Mus musculus Ccdc157 (Coiled-coil domain-containing protein 157) [Q5SPX1]

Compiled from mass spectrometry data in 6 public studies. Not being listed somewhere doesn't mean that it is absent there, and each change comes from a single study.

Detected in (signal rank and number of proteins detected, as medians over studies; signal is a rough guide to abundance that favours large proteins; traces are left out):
- germinal vesicle oocytes | #87 of 1600 (1 study)
- 2-cell embryo | #100 of 1500 (1 study)
- cerebrospinal fluid | #1100 of 2200 (1 study)
- round spermatids | #4100 of 7000 (1 study)
- testis | #5600 of 8400 (1 study)

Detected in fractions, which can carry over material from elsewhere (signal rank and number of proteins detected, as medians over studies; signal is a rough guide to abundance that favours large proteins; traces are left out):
- primary hepatocytes, culture medium | #690 of 2900 (1 study)

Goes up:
- young plasma sEV injection vs PBS injection [testis of 21-month-old male C57BL/6J mice]: 1.8-fold (n=4)